**Bacillus subtilis bglP (PTS system beta-glucoside-specific EIIBCA component)**

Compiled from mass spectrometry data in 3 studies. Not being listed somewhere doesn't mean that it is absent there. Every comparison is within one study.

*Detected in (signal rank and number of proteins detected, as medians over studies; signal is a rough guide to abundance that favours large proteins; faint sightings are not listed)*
- cultured cells [no. 920 of 1800 (3 studies, 410 to 1300)]

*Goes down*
- Bacillus subtilis cultures grown in LB medium at 37 °C; 15 min at 54 °C vs before heat shock, wild type: 3.4-fold (n=3)
- Bacillus subtilis cultures grown in LB medium at 37 °C; 30 min at 54 °C vs before heat shock, wild type: 6.2-fold (n=3)
- Bacillus subtilis cultures grown in LB medium at 37 °C; 60 min at 54 °C vs before heat shock, wild type: 8.2-fold (n=3)
- Bacillus subtilis cultures grown in LB medium at 37 °C; 60 min at 54 °C vs before heat shock, ymcA deletion: 10-fold (n=3)